6-phosphogluconate dehydrogenase, decarboxylating (LOC100799034) in Glycine max

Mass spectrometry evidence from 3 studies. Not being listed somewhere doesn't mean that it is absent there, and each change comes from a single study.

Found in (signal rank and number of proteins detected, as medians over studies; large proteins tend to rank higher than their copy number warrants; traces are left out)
- miso (microbial community with Glycine max) — rank 680 of 1200 (1 study)
- root — rank 2400 of 5500 (1 study)
- radicle — rank 1800 of 3100 (1 study)